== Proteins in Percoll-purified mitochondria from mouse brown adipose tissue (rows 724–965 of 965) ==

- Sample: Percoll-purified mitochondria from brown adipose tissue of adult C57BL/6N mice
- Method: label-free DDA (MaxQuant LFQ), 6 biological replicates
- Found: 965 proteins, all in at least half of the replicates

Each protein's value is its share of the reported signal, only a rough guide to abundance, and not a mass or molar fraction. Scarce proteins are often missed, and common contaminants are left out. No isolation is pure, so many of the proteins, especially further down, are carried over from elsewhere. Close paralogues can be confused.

Deoxyuridine 5'-triphosphate nucleotidohydrolase (Dut) [Q9CQ43]: 17 ppm, known location: nucleus; Slc35a4 [A0A087WQH8]: 17 ppm; Armadillo repeat-containing protein 10 (Armc10) [Q9D0L7]: 17 ppm, known location: endoplasmic reticulum and mitochondrion; Very-long-chain (3R)-3-hydroxyacyl-CoA dehydratase 2 (Hacd2) [Q9D3B1]: 17 ppm, known location: endoplasmic reticulum; Atlastin-3 (Atl3) [Q91YH5]: 17 ppm, known location: endoplasmic reticulum; Magnesium transporter MRS2 homolog, mitochondrial (Mrs2) [Q5NCE8]: 17 ppm, known location: mitochondrion; Protein disulfide-isomerase A6 (Pdia6) [Q922R8]: 16 ppm, known location: endoplasmic reticulum and cell membrane; Threonine synthase-like 1 (Thnsl1) [Q8BH55]: 16 ppm; Bis(5'-nucleosyl)-tetraphosphatase [asymmetrical] (Nudt2) [P56380]: 16 ppm; Lysosome-associated membrane glycoprotein 1 (Lamp1) [P11438]: 16 ppm, detected in 5 of 6, known location: lysosome and endosome membrane; Carbonyl reductase [NADPH] 2 (Cbr2) [P08074]: 16 ppm, known location: mitochondrion; Probable proline--tRNA ligase, mitochondrial (Pars2) [Q8CFI5]: 16 ppm, known location: mitochondrion; Acetyl-CoA carboxylase 1 (Acaca) [Q5SWU9]: 15 ppm, known location: cytoplasm and cytosol.
E3 ubiquitin-protein ligase MARCHF5 (Marchf5) [Q3KNM2]: 15 ppm, known location: mitochondrion and endoplasmic reticulum; Ras-related protein Rab-35 (Rab35) [Q6PHN9]: 15 ppm, known location: cell membrane and membrane; Large ribosomal subunit protein bL33m (Mrpl33) [Q9CQP0]: 15 ppm, known location: mitochondrion; Small ribosomal subunit protein bS18m (Mrps18c) [Q8R2L5]: 15 ppm, detected in 5 of 6, known location: mitochondrion; Mitoguardin 2 (Miga2) [Q8BK03]: 15 ppm, known location: mitochondrion; Thymidylate kinase (Dtymk) [P97930]: 15 ppm; Intersectin-2 (Itsn2) [Q9Z0R6]: 15 ppm, known location: cytoplasm; Protein adenylyltransferase SelO, mitochondrial (Selenoo) [Q9DBC0]: 15 ppm, known location: mitochondrion; Stomatin (Stom) [P54116]: 14 ppm, known location: cell membrane and cytoplasm; Methionine--tRNA ligase, mitochondrial (Mars2) [Q499X9]: 14 ppm, known location: mitochondrion; Histone H2B type 1-C/E/G (H2bc4/H2bc9/H2bc18/…) [Q6ZWY9]: 14 ppm, known location: nucleus and chromosome; Solute carrier family 25 member 44 (Slc25a44) [Q8BGF9]: 14 ppm, known location: mitochondrion; D-dopachrome decarboxylase (Ddt) [O35215]: 14 ppm, known location: cytoplasm.
Cathepsin Z (Ctsz) [Q9WUU7]: 14 ppm, known location: lysosome; Prostamide/prostaglandin F synthase (Prxl2b) [Q9DB60]: 14 ppm, known location: cytoplasm and cytosol; Metaxin (Mtx3) [D3YTP3]: 14 ppm; Large ribosomal subunit protein bL21m (Mrpl21) [Q9D1N9]: 14 ppm, known location: mitochondrion; Large ribosomal subunit protein bL34m (Mrpl34) [Q99N91]: 13 ppm, known location: mitochondrion; Presenilin-associated rhomboid-like protein, mitochondrial (Parl) [Q5XJY4]: 13 ppm, detected in 5 of 6, known location: mitochondrion and nucleus; Small ribosomal subunit protein uS11m (Mrps11) [Q9DCA2]: 13 ppm, known location: mitochondrion; Copper transport protein ATOX1 (Atox1) [O08997]: 13 ppm; Mitochondrial inner membrane protein Mpv17 (Mpv17) [P19258]: 13 ppm, known location: mitochondrion; RIKEN cDNA 2310061I04 gene (2310061I04Rik) [B8JJ69]: 13 ppm, detected in 5 of 6; [Pyruvate dehydrogenase [acetyl-transferring]]-phosphatase 1, mitochondrial (Pdp1) [Q3UV70]: 13 ppm, known location: mitochondrion; Neutral alpha-glucosidase AB (Ganab) [Q8BHN3]: 13 ppm, known location: endoplasmic reticulum and Golgi; Solute carrier family 25 member 16 (Slc25a16) [Q8C0K5]: 13 ppm, known location: mitochondrion.
Transmembrane protein 141 (Tmem141) [A2AJB2]: 12 ppm, detected in 5 of 6, known location: membrane; FAST kinase domain-containing protein 2, mitochondrial (Fastkd2) [Q922E6]: 12 ppm, known location: mitochondrion; Mitochondrial fission 1 protein (Fis1) [Q9CQ92]: 12 ppm, known location: mitochondrion and peroxisome; Myosin-8 (Myh8) [P13542]: 12 ppm, detected in 5 of 6, known location: cytoplasm and myofibril; Pyruvate dehydrogenase phosphatase regulatory subunit, mitochondrial (Pdpr) [Q7TSQ8]: 12 ppm, known location: mitochondrion; Glucosidase 2 subunit beta (Prkcsh) [O08795]: 12 ppm, known location: endoplasmic reticulum; Adenosine 5'-monophosphoramidase HINT3 (Hint3) [Q9CPS6]: 12 ppm, known location: cytoplasm and nucleus; Ras-related protein Rab-24 (Rab24) [P35290]: 12 ppm, detected in 5 of 6, known location: cytoplasm and cytosol; 1-acyl-sn-glycerol-3-phosphate acyltransferase gamma (Agpat3) [Q9D517]: 12 ppm, known location: endoplasmic reticulum and nucleus; FAS-associated factor 2 (Faf2) [Q3TDN2]: 12 ppm, detected in 5 of 6, known location: cytoplasm and lipid droplet; Galectin-1 (Lgals1) [P16045]: 12 ppm, known location: secreted and extracellular space; Cytochrome c oxidase assembly protein COX19 (Cox19) [Q8K0C8]: 12 ppm, known location: cytoplasm and cytosol; Diablo IAP-binding mitochondrial protein (Diablo) [Q9JIQ3]: 12 ppm, known location: mitochondrion and cytoplasm.
Mitochondrial ribosome-associated GTPase 1 (Mtg1) [Q8R2R6]: 12 ppm, known location: mitochondrion; Membrane-associated progesterone receptor component 1 (Pgrmc1) [O55022]: 11 ppm, known location: microsome membrane and endoplasmic reticulum; Cathepsin F (Ctsf) [Q9R013]: 11 ppm, known location: lysosome; Uncharacterized protein C15orf61 homolog (Q0VG49): 11 ppm, detected in 5 of 6, known location: secreted; Small integral membrane protein 8 (Smim8) [Q9CQQ0]: 11 ppm, detected in 5 of 6, known location: membrane; Calumenin (Calu) [O35887]: 11 ppm, known location: endoplasmic reticulum and Golgi; Transmembrane protein 256 (Tmem256) [Q5F285]: 11 ppm, detected in 4 of 6, known location: membrane; Dehydrogenase/reductase SDR family member 7 (Dhrs7) [Q9CXR1]: 11 ppm, known location: endoplasmic reticulum; Glutamyl-tRNA(Gln) amidotransferase subunit C, mitochondrial (Gatc) [Q8CBY0]: 11 ppm, known location: mitochondrion; Coenzyme Q-binding protein COQ10 homolog B, mitochondrial (Coq10b) [Q3THF9]: 11 ppm, known location: mitochondrion; Leucine-rich repeat-containing protein 59 (Lrrc59) [Q922Q8]: 11 ppm, known location: microsome membrane and endoplasmic reticulum; Nucleoside diphosphate kinase 3 (Nme3) [Q9WV85]: 11 ppm, known location: mitochondrion and cytoplasm; RIKEN cDNA 2310009B15 gene (2310009B15Rik) [D3Z1T2]: 11 ppm.
5'-deoxynucleotidase HDDC2 (Hddc2) [Q3SXD3]: 11 ppm; Acyl-CoA dehydrogenase family member 11 (Acad11) [Q80XL6]: 11 ppm, known location: peroxisome and mitochondrion; Myosin light chain 1/3, skeletal muscle isoform (Myl1) [P05977]: 10 ppm, detected in 5 of 6; Ribose-5-phosphate isomerase (Rpia) [P47968]: 10 ppm; Myosin-1 (Myh1) [Q5SX40]: 10 ppm, detected in 4 of 6, known location: cytoplasm and myofibril; Coiled-coil-helix-coiled-coil-helix domain-containing protein 7 (Chchd7) [Q8K2Q5]: 10 ppm, known location: mitochondrion; DnaJ homolog subfamily C member 4 (Dnajc4) [Q9D844]: 10 ppm, known location: membrane; Phosphoenolpyruvate carboxykinase [GTP], mitochondrial (Pck2) [Q8BH04]: 10 ppm, detected in 5 of 6, known location: mitochondrion; Sideroflexin-2 (Sfxn2) [Q925N2]: 10 ppm, known location: mitochondrion; Caspase recruitment domain-containing protein 19 (Card19) [Q9D1I2]: 10 ppm, known location: endoplasmic reticulum and mitochondrion; T-cell activation inhibitor, mitochondrial (TCAIM) [Q66JZ4]: 10 ppm, known location: mitochondrion; 2-oxoadipate dehydrogenase complex component E1 (Dhtkd1) [A2ATU0]: 9.9 ppm, known location: mitochondrion; Ras-related protein Rab-21 (Rab21) [P35282]: 9.9 ppm, known location: endoplasmic reticulum and Golgi.
Cystatin-B (Cstb) [Q62426]: 9.9 ppm, detected in 4 of 6, known location: cytoplasm; Heat shock protein beta-1 (Hspb1) [P14602]: 9.8 ppm, known location: cytoplasm and nucleus; Mitochondrial ubiquitin ligase activator of NFKB 1 (Mul1) [Q8VCM5]: 9.7 ppm, known location: mitochondrion and peroxisome; Zinc phosphodiesterase ELAC protein 2 (Elac2) [Q80Y81]: 9.5 ppm, known location: mitochondrion and nucleus; Small ribosomal subunit protein uS12m (Mrps12) [O35680]: 9.5 ppm, detected in 5 of 6, known location: mitochondrion; Mitochondrial import receptor subunit TOM6 homolog (Tomm6) [Q9CQN3]: 9.5 ppm, detected in 5 of 6, known location: mitochondrion; Peptide chain release factor 1-like, mitochondrial (Mtrf1l) [Q8BJU9]: 9.4 ppm, known location: mitochondrion; OCIA domain-containing protein 2 (Ociad2) [Q9D8W7]: 9.3 ppm, known location: endosome and mitochondrion; LYR motif-containing protein 9 (Lyrm9) [Q3UN90]: 9.3 ppm; TraB domain-containing protein (Trabd) [Q99JY4]: 9.2 ppm; Protein phosphatase Mn(2+)-dependent 1K (Ppm1k) [Q8BXN7]: 9.1 ppm, known location: mitochondrion; Asparaginyl-tRNA synthetase (Nars2) [Q8BGV0]: 9.1 ppm, known location: mitochondrion; Acyl-coenzyme A thioesterase MBLAC2 (Mblac2) [Q8BL86]: 9 ppm, known location: endoplasmic reticulum and cell membrane.
Glycerol kinase (Gk) [Q64516]: 9 ppm, detected in 5 of 6, known location: mitochondrion and nucleus; Ubiquinol-cytochrome-c reductase complex assembly factor 3 (Uqcc3) [Q8K2T4]: 8.9 ppm, detected in 5 of 6, known location: mitochondrion; Methyltransferase like 7A1 (Tmt1a) [Q8C6B0]: 8.9 ppm; Farnesyl pyrophosphate synthase (Fdps) [Q920E5]: 8.9 ppm, detected in 5 of 6, known location: cytoplasm; Ubiquinol-cytochrome c reductase complex assembly factor 4 (Uqcc4) [Q6RUT7]: 8.8 ppm, detected in 3 of 6, known location: mitochondrion; 6-phosphogluconolactonase (Pgls) [Q9CQ60]: 8.8 ppm, known location: cytoplasm; Guanine nucleotide-binding protein G(i) subunit alpha-2 (Gnai2) [P08752]: 8.8 ppm, known location: cytoplasm and cytoskeleton; rRNA methyltransferase 2, mitochondrial (Mrm2) [Q9CPY0]: 8.7 ppm, known location: mitochondrion; Protein phosphatase PTC7 homolog (Pptc7) [Q6NVE9]: 8.7 ppm, known location: mitochondrion; Large ribosomal subunit protein mL51 (Mrpl51) [Q9CPY1]: 8.6 ppm, known location: mitochondrion; Bcl-2 homologous antagonist/killer (Bak1) [O08734]: 8.6 ppm, detected in 5 of 6, known location: mitochondrion; NADH-ubiquinone oxidoreductase chain 3 (mt-Nd3) [P03899]: 8.6 ppm, detected in 3 of 6, known location: mitochondrion; Extended synaptotagmin-1 (Esyt1) [Q3U7R1]: 8.4 ppm, known location: endoplasmic reticulum and cell membrane.
Nucleoside diphosphate-linked moiety X motif 6 (Nudt6) [Q8CH40]: 8.3 ppm, detected in 5 of 6, known location: cytoplasm and nucleus; High mobility group protein B1 (Hmgb1) [P63158]: 8.3 ppm, detected in 5 of 6, known location: nucleus and cytoplasm; Annexin A2 (Anxa2) [P07356]: 8.2 ppm, known location: secreted and extracellular space; GTPase Era, mitochondrial (Eral1) [Q9CZU4]: 8.2 ppm, known location: mitochondrion; Methionine aminopeptidase 1D, mitochondrial (Metap1d) [Q9CPW9]: 8.1 ppm, known location: mitochondrion; 5-cytosine rRNA methyltransferase NSUN4 (Nsun4) [Q9CZ57]: 8 ppm, known location: mitochondrion; Ncbp2 antisense 2 (head to head) (Ncbp2as2) [A0A0J9YTR2]: 7.9 ppm; Dephospho-CoA kinase domain-containing protein (Dcakd) [Q8BHC4]: 7.8 ppm; Peptidyl-prolyl cis-trans isomerase B (Ppib) [P24369]: 7.8 ppm, known location: endoplasmic reticulum and melanosome; Large ribosomal subunit protein bL20m (Mrpl20) [Q9CQL4]: 7.6 ppm, detected in 4 of 6, known location: mitochondrion; Mitochondrial ribonuclease P catalytic subunit (Prorp) [Q8JZY4]: 7.6 ppm, known location: mitochondrion; Long-chain fatty acid transport protein 1 (Slc27a1) [Q60714]: 7.5 ppm, known location: cell membrane and mitochondrion; 5-taurinomethyluridine-[tRNA] synthase subunit MTO1, mitochondrial (Mto1) [Q923Z3]: 7.4 ppm, known location: mitochondrion.
Parathymosin (Ptms) [Q9D0J8]: 7.4 ppm, detected in 5 of 6; Mitochondrial translation release factor in rescue (Mtrfr) [Q80VP5]: 7.4 ppm, detected in 4 of 6, known location: mitochondrion; Inactive hydroxysteroid dehydrogenase-like protein 1 (Hsdl1) [Q8BTX9]: 7.4 ppm, known location: mitochondrion; 2-aminoethanethiol dioxygenase (Ado) [Q6PDY2]: 7.4 ppm; Succinate dehydrogenase assembly factor 3, mitochondrial (Sdhaf3) [Q8BQU3]: 7.4 ppm, known location: mitochondrion; Lysosome membrane protein 2 (Scarb2) [O35114]: 7.3 ppm, detected in 4 of 6, known location: lysosome; NADP-dependent malic enzyme (Me1) [P06801]: 7.3 ppm, detected in 5 of 6, known location: cytoplasm; Protein angel homolog 2 (Angel2) [Q8K1C0]: 7.2 ppm, detected in 5 of 6; Thioredoxin (Txn) [P10639]: 7.2 ppm, detected in 3 of 6, known location: nucleus and cytoplasm; Large ribosomal subunit protein mL42 (Mrpl42) [Q9CPV3]: 7.1 ppm, detected in 3 of 6, known location: mitochondrion; ATP-dependent RNA helicase DHX30 (Dhx30) [Q99PU8]: 7.1 ppm, known location: cytoplasm and mitochondrion; Nitric oxide-associated protein 1 (Noa1) [Q9JJG9]: 7.1 ppm, known location: mitochondrion; Erlin-2 (Erlin2) [Q8BFZ9]: 7 ppm, detected in 5 of 6, known location: endoplasmic reticulum.
Thymidine kinase 2, mitochondrial (Tk2) [Q9R088]: 7 ppm, detected in 5 of 6, known location: mitochondrion; FUN14 domain-containing protein 2 (Fundc2) [Q9D6K8]: 7 ppm, detected in 5 of 6, known location: mitochondrion and nucleus; Ferroptosis suppressor protein 1 (Aifm2) [Q8BUE4]: 7 ppm, known location: lipid droplet and cell membrane; Collagen alpha-1(I) chain (Col1a1) [P11087]: 6.9 ppm, detected in 5 of 6, known location: secreted and extracellular space; Ubiquitin-ribosomal protein eS31 fusion protein (Rps27a/Uba52/Ubb/…) [P62983]: 6.9 ppm, known location: cytoplasm and nucleus; Mitochondrial inner membrane protease subunit 2 (Immp2l) [Q8BPT6]: 6.8 ppm, known location: mitochondrion; Guanylate kinase (Guk1) [Q64520]: 6.8 ppm, known location: photoreceptor inner segment and cytoplasm; Cytochrome c oxidase assembly factor 5 (Coa5) [Q99M07]: 6.5 ppm; Alpha-ketoglutarate-dependent dioxygenase alkB homolog 7, mitochondrial (Alkbh7) [Q9D6Z0]: 6.5 ppm, known location: mitochondrion; Ferredoxin-2, mitochondrial (Fdx2) [Q9CPW2]: 6.4 ppm, detected in 5 of 6, known location: mitochondrion; Prenylcysteine oxidase 1 (Pcyox1) [Q9CQF9]: 6.4 ppm, known location: lysosome; Ras-related protein Rab-9A (Rab9a) [Q9R0M6]: 6.3 ppm, detected in 5 of 6, known location: cell membrane and endoplasmic reticulum; Transmembrane protein 186 (Tmem186) [Q9CR76]: 6.3 ppm, known location: mitochondrion.
Peptide deformylase, mitochondrial (Pdf) [S4R2K0]: 6.3 ppm, detected in 5 of 6, known location: mitochondrion; Pentatricopeptide repeat-containing protein 2, mitochondrial (Ptcd2) [Q8R3K3]: 6.2 ppm, known location: mitochondrion; Histone H2A type 2-C (H2ac20/Hist2h2aa1) [Q64523]: 6.2 ppm, detected in 4 of 6, known location: nucleus and chromosome; TP53-regulated inhibitor of apoptosis 1 (Triap1) [Q9D8Z2]: 6 ppm, known location: mitochondrion; Caveolin-1 (Cav1) [P49817]: 6 ppm, detected in 5 of 6, known location: Golgi and cell membrane; Phosphatidylinositol-3-phosphatase SAC1 (Sacm1l) [Q9EP69]: 6 ppm, detected in 5 of 6, known location: endoplasmic reticulum and Golgi; 2',5'-phosphodiesterase 12 (Pde12) [Q3TIU4]: 6 ppm, known location: mitochondrion; Ras-related protein Ral-A (Rala) [P63321]: 6 ppm, detected in 5 of 6, known location: cell membrane and cleavage furrow; Histone H1.2 (H1-2) [P15864]: 6 ppm, detected in 5 of 6, known location: nucleus and chromosome; Mitochondrial inner membrane protease subunit 1 (Immp1l) [Q9CQU8]: 5.9 ppm, detected in 4 of 6, known location: mitochondrion; StAR-related lipid transfer protein 7, mitochondrial (Stard7) [Q8R1R3]: 5.9 ppm, known location: mitochondrion; Mitochondrial genome maintenance exonuclease 1 (Mgme1) [Q9CXC3]: 5.9 ppm, known location: mitochondrion; Tripeptidyl-peptidase 1 (Tpp1) [O89023]: 5.8 ppm, detected in 4 of 6, known location: lysosome and melanosome.
ADP-ribose pyrophosphatase, mitochondrial (Nudt9) [Q8BVU5]: 5.6 ppm, known location: mitochondrion; Hormone-sensitive lipase (Lipe) [P54310]: 5.5 ppm, known location: cell membrane and membrane; Monoglyceride lipase (Mgll) [O35678]: 5.5 ppm, detected in 4 of 6, known location: cytoplasm and cytosol; Large ribosomal subunit protein P2 (Rplp2) [P99027]: 5.4 ppm, detected in 5 of 6; cAMP-dependent protein kinase type II-beta regulatory subunit (Prkar2b) [P31324]: 5.4 ppm, known location: cytoplasm and cell membrane; Serum paraoxonase/lactonase 3 (Pon3) [Q62087]: 5.3 ppm, detected in 3 of 6, known location: secreted and extracellular space; Dimethyladenosine transferase 2, mitochondrial (Tfb2m) [Q3TL26]: 5.3 ppm, known location: mitochondrion; Metalloendopeptidase OMA1, mitochondrial (Oma1) [Q9D8H7]: 5.3 ppm, detected in 5 of 6, known location: mitochondrion; Guanylate-binding protein 7 (Gbp7) [Q91Z40]: 5.2 ppm, detected in 3 of 6, known location: cytoplasmic vesicle membrane; Transmembrane emp24 domain-containing protein 2 (Tmed2) [Q9R0Q3]: 5.2 ppm, detected in 4 of 6, known location: cytoplasmic vesicle membrane and cytoplasmic vesicle; UMP-CMP kinase 2, mitochondrial (Cmpk2) [Q3U5Q7]: 5.1 ppm, known location: mitochondrion; Transmembrane protein 242 (Tmem242) [Q8VCR3]: 5.1 ppm, known location: mitochondrion; CDP-diacylglycerol--glycerol-3-phosphate 3-phosphatidyltransferase, mitochondrial (Pgs1) [Q8BHF7]: 5 ppm, known location: mitochondrion.
6-phosphogluconate dehydrogenase, decarboxylating (Pgd) [Q9DCD0]: 5 ppm, known location: cytoplasm; Plasminogen receptor (KT) (Plgrkt) [Q9D3P8]: 5 ppm, detected in 5 of 6, known location: cell membrane; Gamma-aminobutyric acid receptor subunit alpha-1 (Gabra1) [P62812]: 4.9 ppm, detected in 4 of 6, known location: postsynaptic cell membrane and cell membrane; Immunity-related GTPase family M protein 1 (Irgm1) [Q60766]: 4.8 ppm, detected in 5 of 6, known location: Golgi and cell membrane; Pyridoxine-5'-phosphate oxidase (Pnpo) [Q91XF0]: 4.7 ppm, detected in 4 of 6; Protein PET117 homolog, mitochondrial (Pet117) [P0DJF2]: 4.6 ppm, detected in 4 of 6, known location: mitochondrion; Palmitoyl-protein thioesterase 1 (Ppt1) [O88531]: 4.5 ppm, detected in 3 of 6, known location: lysosome and secreted; DNL-type zinc finger protein (Dnlz) [Q9D113]: 4.4 ppm, detected in 4 of 6, known location: mitochondrion; Sarcoplasmic/endoplasmic reticulum calcium ATPase 2 (Atp2a2) [O55143]: 4.4 ppm, known location: endoplasmic reticulum and sarcoplasmic reticulum membrane; Retinoid-inducible serine carboxypeptidase (Scpep1) [Q920A5]: 4.4 ppm, detected in 5 of 6, known location: secreted; Calcium uptake protein 1, mitochondrial (Micu1) [Q8VCX5]: 4.3 ppm, detected in 3 of 6, known location: mitochondrion; Dynein, axonemal, heavy chain 14 (Dnah14) [A0A140LIJ4]: 4.3 ppm, detected in 4 of 6; DNA-directed RNA polymerase, mitochondrial (Polrmt) [Q8BKF1]: 4.2 ppm, detected in 5 of 6, known location: mitochondrion.
Diacylglycerol O-acyltransferase 1 (Dgat1) [Q9Z2A7]: 4 ppm, detected in 3 of 6, known location: endoplasmic reticulum; Ragulator complex protein LAMTOR1 (Lamtor1) [Q9CQ22]: 3.9 ppm, detected in 4 of 6, known location: lysosome and late endosome membrane; UPF0729 protein C18orf32 homolog (Q91WE4): 3.9 ppm, detected in 3 of 6, known location: endoplasmic reticulum and lipid droplet; Reticulon-3 (Rtn3) [Q9ES97]: 3.9 ppm, detected in 4 of 6, known location: endoplasmic reticulum and Golgi; Short transmembrane mitochondrial protein 1 (Stmp1) [P0DP99]: 3.9 ppm, detected in 3 of 6, known location: mitochondrion; Pentatricopeptide repeat-containing protein 1, mitochondrial (Ptcd1) [Q8C2E4]: 3.8 ppm, detected in 5 of 6, known location: mitochondrion; ADP-ribosylhydrolase ARH3 (Adprs) [Q8CG72]: 3.8 ppm, known location: nucleus and cytoplasm; Palmitoyl-protein thioesterase ABHD10, mitochondrial (Abhd10) [Q6PE15]: 3.8 ppm, detected in 4 of 6, known location: mitochondrion; Cytochrome c oxidase assembly factor 6 homolog (Coa6) [Q8BGD8]: 3.7 ppm, known location: mitochondrion; Perilipin-4 (Plin4) [O88492]: 3.7 ppm, detected in 4 of 6, known location: cell membrane and cytoplasm; Tyrosine-protein phosphatase non-receptor type 4 (Ptpn4) [Q9WU22]: 3.6 ppm, detected in 4 of 6, known location: cell membrane and cytoplasm; Methionyl-tRNA formyltransferase, mitochondrial (Mtfmt) [Q9D799]: 3.6 ppm, known location: mitochondrion; Intersectin-1 (Itsn1) [Q9Z0R4]: 3.6 ppm, detected in 4 of 6, known location: endomembrane system and synapse.
Sterol-4-alpha-carboxylate 3-dehydrogenase, decarboxylating (Nsdhl) [Q9R1J0]: 3.5 ppm, detected in 4 of 6, known location: endoplasmic reticulum and lipid droplet; Amine oxidase [copper-containing] 3 (Aoc3/Aoc2) [O70423]: 3.5 ppm, known location: cell membrane; Nuclease EXOG, mitochondrial (Exog) [Q8C163]: 3.5 ppm, detected in 4 of 6, known location: mitochondrion; Distal membrane-arm assembly complex protein 2 (Dmac2) [Q9D7K5]: 3.4 ppm, detected in 5 of 6, known location: mitochondrion; Charged multivesicular body protein 4b (Chmp4b) [Q9D8B3]: 3.3 ppm, detected in 4 of 6, known location: cytoplasm and cytosol; Protein SERAC1 (Serac1) [Q3U213]: 3.3 ppm, detected in 3 of 6, known location: mitochondrion and endoplasmic reticulum; Phosphoethanolamine/phosphocholine phosphatase (Phospho1) [Q8R2H9]: 3.3 ppm, detected in 4 of 6, known location: extracellular vesicle; Phosphatidylserine lipase ABHD16A (Abhd16a) [Q9Z1Q2]: 3.2 ppm, detected in 4 of 6, known location: membrane; UBX domain-containing protein 4 (Ubxn4) [Q8VCH8]: 3.2 ppm, detected in 4 of 6, known location: endoplasmic reticulum and nucleus; Beta-2-microglobulin (B2m) [P01887]: 3.2 ppm, detected in 4 of 6, known location: secreted; Collagen alpha-2(I) chain (Col1a2) [Q01149]: 3.1 ppm, detected in 4 of 6, known location: secreted and extracellular space; Monoacylglycerol lipase ABHD6 (Abhd6) [Q8R2Y0]: 3.1 ppm, detected in 5 of 6, known location: late endosome membrane and lysosome; Ragulator complex protein LAMTOR5 (Lamtor5) [Q9D1L9]: 3 ppm, detected in 3 of 6, known location: lysosome and cytoplasm.
4-hydroxyphenylpyruvate dioxygenase-like protein (Hpdl) [Q8K248]: 2.9 ppm, known location: mitochondrion; Dimethyladenosine transferase 1, mitochondrial (Tfb1m) [Q8JZM0]: 2.8 ppm, detected in 5 of 6, known location: mitochondrion; ATP synthase subunit C lysine N-methyltransferase (Atpsckmt) [Q9D1Z3]: 2.8 ppm, detected in 4 of 6, known location: mitochondrion; Putative monooxygenase p33MONOX (P33monox) [Q9DBN4]: 2.7 ppm, detected in 4 of 6, known location: cytoplasm; GTP-binding protein 8 (Gtpbp8) [Q9CY28]: 2.6 ppm, detected in 5 of 6; Guanine nucleotide-binding protein G(s) subunit alpha isoforms XLas (Gnas) [Q6R0H7]: 2.6 ppm, detected in 4 of 6, known location: cell membrane and apical cell membrane; Fructosamine-3-kinase (Fn3k) [Q9ER35]: 2.6 ppm, detected in 4 of 6; D-2-hydroxyglutarate dehydrogenase, mitochondrial (D2hgdh) [Q8CIM3]: 2.5 ppm, detected in 4 of 6, known location: mitochondrion; Sodium/potassium-transporting ATPase subunit beta-3 (Atp1b3) [P97370]: 2.5 ppm, detected in 3 of 6, known location: apical cell membrane and basolateral cell membrane; SPRY domain-containing protein 4 (Spryd4) [Q91WK1]: 2.5 ppm, detected in 3 of 6; AHNAK nucleoprotein (Ahnak) [E9Q616]: 2.3 ppm, detected in 4 of 6; rRNA methyltransferase 3, mitochondrial (Mrm3) [Q5ND52]: 2.3 ppm, detected in 3 of 6, known location: mitochondrion; NIF3-like protein 1 (Nif3l1) [Q9EQ80]: 2.3 ppm, detected in 3 of 6, known location: cytoplasm and nucleus.
Translocon-associated protein subunit delta (Ssr4) [Q62186]: 2.3 ppm, detected in 3 of 6, known location: endoplasmic reticulum; Solute carrier family 25 member 34 (Slc25a34) [A2ADF7]: 2.3 ppm, detected in 3 of 6, known location: mitochondrion; Mitochondrial import receptor subunit TOM40B (Tomm40l) [Q9CZR3]: 2.2 ppm, detected in 3 of 6, known location: mitochondrion; PRELI domain containing protein 3B (Prelid3b) [Q9CYY7]: 2.2 ppm, detected in 3 of 6; Neugrin (Ngrn) [Q99KS2]: 2.2 ppm, detected in 4 of 6, known location: nucleus and secreted; Vesicular integral-membrane protein VIP36 (Lman2) [Q9DBH5]: 2.2 ppm, detected in 3 of 6, known location: Golgi; Acylphosphatase-1 (Acyp1) [P56376]: 2.1 ppm, detected in 4 of 6; Large ribosomal subunit protein bL35m (Mrpl35) [Q9CQL6]: 2 ppm, detected in 3 of 6, known location: mitochondrion; Voltage-gated monoatomic cation channel TMEM109 (Tmem109) [Q3UBX0]: 2 ppm, detected in 4 of 6, known location: nucleus and endoplasmic reticulum; Calcium uptake protein 3, mitochondrial (Micu3) [Q9CTY5]: 1.9 ppm, detected in 4 of 6, known location: mitochondrion; Kinesin-1 heavy chain (Kif5b) [Q61768]: 1.8 ppm, detected in 3 of 6, known location: cytoplasm and cytoskeleton; Synaptosomal-associated protein 29 (Snap29) [Q9ERB0]: 1.6 ppm, detected in 3 of 6, known location: cytoplasm and Golgi; Trafficking regulator of GLUT4 1 (Trarg1) [Q8C838]: 1.6 ppm, detected in 3 of 6, known location: cell membrane and endomembrane system.
1-acyl-sn-glycerol-3-phosphate acyltransferase epsilon (Agpat5) [Q9D1E8]: 1.6 ppm, detected in 3 of 6, known location: endoplasmic reticulum and nucleus; Probable ATP-dependent RNA helicase DDX28 (Ddx28) [Q9CWT6]: 1.5 ppm, detected in 3 of 6, known location: nucleus and mitochondrion; Carboxypeptidase Q (Cpq) [Q9WVJ3]: 1.5 ppm, detected in 3 of 6, known location: endoplasmic reticulum and Golgi; Peptide chain release factor 1, mitochondrial (Mtrf1) [Q8K126]: 1 ppm, detected in 3 of 6, known location: mitochondrion; Predicted gene 45808 (Gm45808) [A0A1B0GSH8]: 0.95 ppm, detected in 3 of 6; Deoxyribonuclease TATDN1 (Tatdn1) [Q6P8M1]: 0.81 ppm, detected in 3 of 6, known location: nucleus; Ribosome assembly protein METTL17, mitochondrial (Mettl17) [Q3U2U7]: 0.76 ppm, detected in 3 of 6, known location: mitochondrion; ATP synthase F(0) complex subunit a (Mtatp6) [P00848]: 0.73 ppm, detected in 3 of 6, known location: mitochondrion.